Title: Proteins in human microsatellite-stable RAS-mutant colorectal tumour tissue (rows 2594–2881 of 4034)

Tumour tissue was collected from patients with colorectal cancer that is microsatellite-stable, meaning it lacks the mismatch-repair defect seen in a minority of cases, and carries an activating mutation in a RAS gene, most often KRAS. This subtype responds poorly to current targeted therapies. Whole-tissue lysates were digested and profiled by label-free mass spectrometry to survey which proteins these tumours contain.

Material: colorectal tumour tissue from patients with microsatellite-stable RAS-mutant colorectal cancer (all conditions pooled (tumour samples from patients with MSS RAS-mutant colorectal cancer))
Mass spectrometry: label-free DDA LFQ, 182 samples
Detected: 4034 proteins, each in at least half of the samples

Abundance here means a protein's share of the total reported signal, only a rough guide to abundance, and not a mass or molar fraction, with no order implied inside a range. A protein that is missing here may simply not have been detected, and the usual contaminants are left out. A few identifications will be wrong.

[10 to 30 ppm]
ABRACL, Costars family protein ABRACL [Q9P1F3]
ACYP1, Acylphosphatase-1 [P07311]
ADPGK, ADP-dependent glucokinase [Q9BRR6]
AFAP1L2, Actin filament-associated protein 1-like 2 [Q8N4X5]
AKR1D1, Aldo-keto reductase family 1 member D1 [P51857]
ALCAM, CD166 antigen [Q13740]
AMPD2, AMP deaminase 2 [Q01433]
ANK1, Ankyrin-1 [P16157]
AP1M1, AP-1 complex subunit mu-1 [Q9BXS5]
AP2S1, AP-2 complex subunit sigma [P53680]
APIP, Methylthioribulose-1-phosphate dehydratase [Q96GX9]
APP, Amyloid-beta precursor protein [P05067]
ARFGEF2, Brefeldin A-inhibited guanine nucleotide-exchange protein 2 [Q9Y6D5]
ARHGAP4, Rho GTPase-activating protein 4 [P98171]
ARL6IP1, ADP-ribosylation factor-like protein 6-interacting protein 1 [Q15041]
ARMCX3, Armadillo repeat-containing X-linked protein 3 [Q9UH62]
ASMTL, Probable bifunctional dTTP/UTP pyrophosphatase/methyltransferase protein [O95671]
ATAD1, Outer mitochondrial transmembrane helix translocase [Q8NBU5]
B3GNT3, N-acetyllactosaminide beta-1,3-N-acetylglucosaminyltransferase 3 [Q9Y2A9]
BCAS1, Breast carcinoma-amplified sequence 1 [O75363]
BCAS2, Pre-mRNA-splicing factor SPF27 [O75934]
BCL2L15, Bcl-2-like protein 15 [Q5TBC7]
BCS1L, Mitochondrial chaperone BCS1 [Q9Y276]
BRK1, Protein BRICK1 [Q8WUW1]
C4A, Complement C4-A [P0C0L4]
C6, Complement component C6 [P13671]
C8A, Complement component C8 alpha chain [P07357]
C8G, Complement component C8 gamma chain [P07360]
CASP8, Caspase-8 [Q14790]
CAVIN3, Caveolae-associated protein 3 [Q969G5]
CBR4, 3-oxoacyl-[acyl-carrier-protein] reductase [Q8N4T8]
CD14, Monocyte differentiation antigen CD14 [P08571]
CD55, Complement decay-accelerating factor [P08174]
CD99, CD99 antigen [P14209]
CDA, Cytidine deaminase [P32320]
CDC42BPB, Serine/threonine-protein kinase MRCK beta [Q9Y5S2]
CELF1, CUGBP Elav-like family member 1 [Q92879]
CFDP1, Craniofacial development protein 1 [Q9UEE9]
CFHR1, Complement factor H-related protein 1 [Q03591]
CLIP1, CAP-Gly domain-containing linker protein 1 [P30622]
CLPB, Mitochondrial disaggregase [Q9H078]
CMC1, COX assembly mitochondrial protein homolog [Q7Z7K0]
COG3, Conserved oligomeric Golgi complex subunit 3 [Q96JB2]
COL15A1, Collagen alpha-1(XV) chain [P39059]
CPD, Carboxypeptidase D [O75976]
CPSF1, Cleavage and polyadenylation specificity factor subunit 1 [Q10570]
CRTAP, Cartilage-associated protein [O75718]
CSTF3, Cleavage stimulation factor subunit 3 [Q12996]
CTNNBL1, Beta-catenin-like protein 1 [Q8WYA6]
CUL5, Cullin-5 [Q93034]
CXADR, Coxsackievirus and adenovirus receptor [P78310]
CYP20A1, Cytochrome P450 20A1 [Q6UW02]
DCTD, Deoxycytidylate deaminase [P32321]
DCTN4, Dynactin subunit 4 [Q9UJW0]
DCUN1D1, DCN1-like protein 1 [Q96GG9]
DFFA, DNA fragmentation factor subunit alpha [O00273]
DHODH, Dihydroorotate dehydrogenase (quinone), mitochondrial [Q02127]
DHX30, ATP-dependent RNA helicase DHX30 [Q7L2E3]
DLGAP4, Disks large-associated protein 4 [Q9Y2H0]
DNASE2, Deoxyribonuclease-2-alpha [O00115]
DNMT1, DNA (cytosine-5)-methyltransferase 1 [P26358]
EFEMP2, EGF-containing fibulin-like extracellular matrix protein 2 [O95967]
EFL1, Elongation factor-like GTPase 1 [Q7Z2Z2]
ELAPOR1, Endosome/lysosome-associated apoptosis and autophagy regulator 1 [Q6UXG2]
ELMOD2, ELMO domain-containing protein 2 [Q8IZ81]
EPHB2, Ephrin type-B receptor 2 [P29323]
EPS15, Epidermal growth factor receptor substrate 15 [P42566]
EXOC1, Exocyst complex component 1 [Q9NV70]
F12, Coagulation factor XII [P00748]
FAM98A, Protein FAM98A [Q8NCA5]
FAP, Prolyl endopeptidase FAP [Q12884]
FBLIM1, Filamin-binding LIM protein 1 [Q8WUP2]
FBP2, Fructose-1,6-bisphosphatase isozyme 2 [O00757]
FKBP8, Peptidyl-prolyl cis-trans isomerase FKBP8 [Q14318]
FLAD1, FAD synthase [Q8NFF5]
GALNT1, Polypeptide N-acetylgalactosaminyltransferase 1 [Q10472]
GALT, Galactose-1-phosphate uridylyltransferase [P07902]
GLRX, Glutaredoxin-1 [P35754]
GLTP, Glycolipid transfer protein [Q9NZD2]
GM2A, Ganglioside GM2 activator [P17900]
GOSR1, Golgi SNAP receptor complex member 1 [O95249]
GPHN, Gephyrin [Q9NQX3]
GRK2, Beta-adrenergic receptor kinase 1 [P25098]
GSTM2, Glutathione S-transferase Mu 2 [P28161]
GYS1, Glycogen [starch] synthase, muscle [P13807]
HDGFL2, Hepatoma-derived growth factor-related protein 2 [Q7Z4V5]
HMGN1, Non-histone chromosomal protein HMG-14 [P05114]
HMOX1, Heme oxygenase 1 [P09601]
HS1BP3, HCLS1-binding protein 3 [Q53T59]
HTRA2, Serine protease HTRA2, mitochondrial [O43464]
HYPK, Huntingtin-interacting protein K [Q9NX55]
IER3IP1, Immediate early response 3-interacting protein 1 [Q9Y5U9]
IGF2BP3, Insulin-like growth factor 2 mRNA-binding protein 3 [O00425]
IGHV5-51, Immunoglobulin heavy variable 5-51 [A0A0C4DH38]
IGLV1-47, Immunoglobulin lambda variable 1-47 [P01700]
IGLV3-21, Immunoglobulin lambda variable 3-21 [P80748]
IKBIP, Inhibitor of nuclear factor kappa-B kinase-interacting protein [Q70UQ0]
IL18, Interleukin-18 [Q14116]
ILKAP, Integrin-linked kinase-associated serine/threonine phosphatase 2C [Q9H0C8]
IMPDH1, Inosine-5'-monophosphate dehydrogenase 1 [P20839]
INPP5D, Phosphatidylinositol 3,4,5-trisphosphate 5-phosphatase 1 [Q92835]
IPO4, Importin-4 [Q8TEX9]
IRGQ, Immunity-related GTPase family Q protein [Q8WZA9]
KIF21B, Kinesin-like protein KIF21B [O75037]
L2HGDH, L-2-hydroxyglutarate dehydrogenase, mitochondrial [Q9H9P8]
LBP, Lipopolysaccharide-binding protein [P18428]
LIG3, DNA ligase 3 [P49916]
LLPH, Protein LLP homolog [Q9BRT6]
LNPK, Endoplasmic reticulum junction formation protein lunapark [Q9C0E8]
LPCAT3, Lysophospholipid acyltransferase 5 [Q6P1A2]
LRRC40, Leucine-rich repeat-containing protein 40 [Q9H9A6]
LRRC57, Leucine-rich repeat-containing protein 57 [Q8N9N7]
LZTFL1, Leucine zipper transcription factor-like protein 1 [Q9NQ48]
MAIP1, m-AAA protease-interacting protein 1, mitochondrial [Q8WWC4]
MAP7, Ensconsin [Q14244]
MAPRE2, Microtubule-associated protein RP/EB family member 2 [Q15555]
MARK2, Serine/threonine-protein kinase MARK2 [Q7KZI7]
MEP1A, Meprin A subunit alpha [Q16819]
MGLL, Monoglyceride lipase [Q99685]
MLYCD, Malonyl-CoA decarboxylase, mitochondrial [O95822]
MMAB, Corrinoid adenosyltransferase MMAB [Q96EY8]
MPC1, Mitochondrial pyruvate carrier 1 [Q9Y5U8]
MPC2, Mitochondrial pyruvate carrier 2 [O95563]
MRI1, Methylthioribose-1-phosphate isomerase [Q9BV20]
MRPL14, Large ribosomal subunit protein uL14m [Q6P1L8]
MRPL21, Large ribosomal subunit protein bL21m [Q7Z2W9]
MRPL22, Large ribosomal subunit protein uL22m [Q9NWU5]
MRPL27, Large ribosomal subunit protein bL27m [Q9P0M9]
MRPL40, Large ribosomal subunit protein mL40 [Q9NQ50]
MRPL48, Large ribosomal subunit protein mL48 [Q96GC5]
MRPL50, Large ribosomal subunit protein mL50 [Q8N5N7]
MRPL53, Large ribosomal subunit protein mL53 [Q96EL3]
MRPL9, Large ribosomal subunit protein bL9m [Q9BYD2]
MRPS14, Small ribosomal subunit protein uS14m [O60783]
MRPS16, Small ribosomal subunit protein bS16m [Q9Y3D3]
MRPS2, Small ribosomal subunit protein uS2m [Q9Y399]
MRPS28, Small ribosomal subunit protein bS1m [Q9Y2Q9]
MTTP, Microsomal triglyceride transfer protein large subunit [P55157]
MUC5B, Mucin-5B [Q9HC84]
MVD, Diphosphomevalonate decarboxylase [P53602]
MXRA5, Matrix-remodeling-associated protein 5 [Q9NR99]
MYO18A, Unconventional myosin-XVIIIa [Q92614]
MYO5B, Unconventional myosin-Vb [Q9ULV0]
MYO7B, Unconventional myosin-VIIb [Q6PIF6]
NADSYN1, Glutamine-dependent NAD(+) synthetase [Q6IA69]
NARS2, Asparaginyl-tRNA synthetase [Q96I59]
NBEAL2, Neurobeachin-like protein 2 [Q6ZNJ1]
NDUFB6, NADH dehydrogenase [ubiquinone] 1 beta subcomplex subunit 6 [O95139]
NDUFB7, NADH dehydrogenase [ubiquinone] 1 beta subcomplex subunit 7 [P17568]
NDUFC2/NDUFC2-KCTD14, NADH dehydrogenase [ubiquinone] 1 subunit C2 [O95298]
NDUFS6, NADH dehydrogenase [ubiquinone] iron-sulfur protein 6, mitochondrial [O75380]
NECAP2, Adaptin ear-binding coat-associated protein 2 [Q9NVZ3]
NEDD4, E3 ubiquitin-protein ligase NEDD4 [P46934]
NELFB, Negative elongation factor B [Q8WX92]
NFU1, NFU1 iron-sulfur cluster scaffold homolog, mitochondrial [Q9UMS0]
NHLRC2, NHL repeat-containing protein 2 [Q8NBF2]
NID2, Nidogen-2 [Q14112]
NIFK, MKI67 FHA domain-interacting nucleolar phosphoprotein [Q9BYG3]
NMI, N-myc-interactor [Q13287]
NPEPL1, Probable aminopeptidase NPEPL1 [Q8NDH3]
NTPCR, Cancer-related nucleoside-triphosphatase [Q9BSD7]
NUDCD2, NudC domain-containing protein 2 [Q8WVJ2]
NUDT9, ADP-ribose pyrophosphatase, mitochondrial [Q9BW91]
NUP153, Nuclear pore complex protein Nup153 [P49790]
NUP214, Nuclear pore complex protein Nup214 [P35658]
OGT, UDP-N-acetylglucosamine--peptide N-acetylglucosaminyltransferase 110 kDa subunit [O15294]
OSGEP, tRNA N6-adenosine threonylcarbamoyltransferase [Q9NPF4]
OTULINL, Inactive ubiquitin thioesterase OTULINL [Q9NUU6]
P3H1, Prolyl 3-hydroxylase 1 [Q32P28]
PARP9, Protein mono-ADP-ribosyltransferase PARP9 [Q8IXQ6]
PBXIP1, Pre-B-cell leukemia transcription factor-interacting protein 1 [Q96AQ6]
PCM1, Pericentriolar material 1 protein [Q15154]
PCYT2, Ethanolamine-phosphate cytidylyltransferase [Q99447]
PDLIM4, PDZ and LIM domain protein 4 [P50479]
PECAM1, Platelet endothelial cell adhesion molecule [P16284]
PIP4K2B, Phosphatidylinositol 5-phosphate 4-kinase type-2 beta [P78356]
PLEKHA6, Pleckstrin homology domain-containing family A member 6 [Q9Y2H5]
PLEKHO2, Pleckstrin homology domain-containing family O member 2 [Q8TD55]
PLRG1, Pleiotropic regulator 1 [O43660]
PLSCR1, Phospholipid scramblase 1 [O15162]
PNKP, Bifunctional polynucleotide phosphatase/kinase [Q96T60]
POGLUT3, Protein O-glucosyltransferase 3 [Q7Z4H8]
PON1, Serum paraoxonase/arylesterase 1 [P27169]
PPAT, Amidophosphoribosyltransferase [Q06203]
PPIC, Peptidyl-prolyl cis-trans isomerase C [P45877]
PPIE, Peptidyl-prolyl cis-trans isomerase E [Q9UNP9]
PPM1B, Protein phosphatase 1B [O75688]
PPP1R8, Nuclear inhibitor of protein phosphatase 1 [Q12972]
PPP3R1, Calcineurin subunit B type 1 [P63098]
PRG3, Proteoglycan 3 [Q9Y2Y8]
PRPF3, U4/U6 small nuclear ribonucleoprotein Prp3 [O43395]
PRPSAP2, Phosphoribosyl pyrophosphate synthase-associated protein 2 [O60256]
PSMD10, 26S proteasome non-ATPase regulatory subunit 10 [O75832]
PSPH, Phosphoserine phosphatase [P78330]
PTK2, Focal adhesion kinase 1 [Q05397]
PTRHD1, Putative peptidyl-tRNA hydrolase PTRHD1 [Q6GMV3]
QTRT2, Queuine tRNA-ribosyltransferase accessory subunit 2 [Q9H974]
RAB13, Ras-related protein Rab-13 [P51153]
RAB27A, Ras-related protein Rab-27A [P51159]
RAB3D, Ras-related protein Rab-3D [O95716]
RBM10, RNA-binding protein 10 [P98175]
RBX1, E3 ubiquitin-protein ligase RBX1 [P62877]
RDX, Radixin [P35241]
REG1A, Lithostathine-1-alpha [P05451]
RELA, Transcription factor p65 [Q04206]
RETSAT, All-trans-retinol 13,14-reductase [Q6NUM9]
RMDN3, Regulator of microtubule dynamics protein 3 [Q96TC7]
RNPS1, RNA-binding protein with serine-rich domain 1 [Q15287]
ROCK1, Rho-associated protein kinase 1 [Q13464]
RP2, Protein XRP2 [O75695]
RRM2, Ribonucleoside-diphosphate reductase subunit M2 [P31350]
SCAMP4, Secretory carrier-associated membrane protein 4 [Q969E2]
SCO1, Protein SCO1 homolog, mitochondrial [O75880]
SCYL1, N-terminal kinase-like protein [Q96KG9]
SDF2, Stromal cell-derived factor 2 [Q99470]
SEC62, Translocation protein SEC62 [Q99442]
SEH1L, Nucleoporin SEH1 [Q96EE3]
SEL1L, Protein sel-1 homolog 1 [Q9UBV2]
SEPTIN10, Septin-10 [Q9P0V9]
SIN3A, Paired amphipathic helix protein Sin3a [Q96ST3]
SIRT5, NAD-dependent protein deacylase sirtuin-5, mitochondrial [Q9NXA8]
SKIC3, Superkiller complex protein 3 [Q6PGP7]
SLC16A1, Monocarboxylate transporter 1 [P53985]
SLC44A2, Choline transporter-like protein 2 [Q8IWA5]
SLC67A1, Solute carrier family 67 member A1 [Q96BI1]
SLMAP, Sarcolemmal membrane-associated protein [Q14BN4]
SMARCB1, SWI/SNF-related matrix-associated actin-dependent regulator of chromatin subfamily B member 1 [Q12824]
SPATS2L, SPATS2-like protein [Q9NUQ6]
SRP19, Signal recognition particle 19 kDa protein [P09132]
SRSF11, Serine/arginine-rich splicing factor 11 [Q05519]
SRSF4, Serine/arginine-rich splicing factor 4 [Q08170]
STAM, Signal transducing adapter molecule 1 [Q92783]
STIM1, Stromal interaction molecule 1 [Q13586]
STK39, STE20/SPS1-related proline-alanine-rich protein kinase [Q9UEW8]
STUB1, E3 ubiquitin-protein ligase CHIP [Q9UNE7]
SUN1, SUN domain-containing protein 1 [O94901]
SVIL, Supervillin [O95425]
TACO1, Translational activator of cytochrome c oxidase 1 [Q9BSH4]
TBC1D15, TBC1 domain family member 15 [Q8TC07]
TBC1D4, TBC1 domain family member 4 [O60343]
TBC1D9B, TBC1 domain family member 9B [Q66K14]
TEX264, Testis-expressed protein 264 [Q9Y6I9]
TFCP2, Alpha-globin transcription factor CP2 [Q12800]
TIGAR, Fructose-2,6-bisphosphatase TIGAR [Q9NQ88]
TIMM8A, Mitochondrial import inner membrane translocase subunit Tim8 A [O60220]
TMEM11, Transmembrane protein 11, mitochondrial [P17152]
TMEM70, Transmembrane protein 70, mitochondrial [Q9BUB7]
TMEM87A, Transmembrane protein 87A [Q8NBN3]
TMLHE, Trimethyllysine dioxygenase, mitochondrial [Q9NVH6]
TMT1B, Thiol S-methyltransferase TMT1B [Q6UX53]
TMX3, Protein disulfide-isomerase TMX3 [Q96JJ7]
TNPO3, Transportin-3 [Q9Y5L0]
TOP2A, DNA topoisomerase 2-alpha [P11388]
TP53BP1, TP53-binding protein 1 [Q12888]
TRAM1, Translocating chain-associated membrane protein 1 [Q15629]
TRIM21, E3 ubiquitin-protein ligase TRIM21 [P19474]
TRIOBP, TRIO and F-actin-binding protein [Q9H2D6]
TRIP12, E3 ubiquitin-protein ligase TRIP12 [Q14669]
TRIP6, Thyroid receptor-interacting protein 6 [Q15654]
TRMT11, tRNA (guanine(10)-N(2))-methyltransferase TRMT11 [Q7Z4G4]
TRPM4, Transient receptor potential cation channel subfamily M member 4 [Q8TD43]
TSR1, Pre-rRNA-processing protein TSR1 homolog [Q2NL82]
TXNRD2, Thioredoxin reductase 2, mitochondrial [Q9NNW7]
UBA7, Ubiquitin-like modifier-activating enzyme 7 [P41226]
UBE2Z, Ubiquitin-conjugating enzyme E2 Z [Q9H832]
UBE3A, Ubiquitin-protein ligase E3A [Q05086]
UBE3C, Ubiquitin-protein ligase E3C [Q15386]
UBE4A, Ubiquitin conjugation factor E4 A [Q14139]
UBFD1, Ubiquitin domain-containing protein UBFD1 [O14562]
UBQLN4, Ubiquilin-4 [Q9NRR5]
UCHL1, Ubiquitin carboxyl-terminal hydrolase isozyme L1 [P09936]
UNG, Uracil-DNA glycosylase [P13051]
UQCC1, Ubiquinol-cytochrome c reductase complex assembly factor 1 [Q9NVA1]
VAV2, Guanine nucleotide exchange factor VAV2 [P52735]
VKORC1L1, Vitamin K epoxide reductase complex subunit 1-like protein 1 [Q8N0U8]
VPS26B, Vacuolar protein sorting-associated protein 26B [Q4G0F5]
VPS52, Vacuolar protein sorting-associated protein 52 homolog [Q8N1B4]
VRK1, Serine/threonine-protein kinase VRK1 [Q99986]
WDR12, Ribosome biogenesis protein WDR12 [Q9GZL7]
WDR82, WD repeat-containing protein 82 [Q6UXN9]
XPO5, Exportin-5 [Q9HAV4]
XRCC1, DNA repair protein XRCC1 [P18887]
YARS2, Tyrosine--tRNA ligase, mitochondrial [Q9Y2Z4]
YBX3, Y-box-binding protein 3 [P16989]
YTHDF2, YTH domain-containing family protein 2 [Q9Y5A9]
ZC3H11A, Zinc finger CCCH domain-containing protein 11A [O75152]
ZNF326, DBIRD complex subunit ZNF326 [Q5BKZ1]
ZPR1, Zinc finger protein ZPR1 [O75312]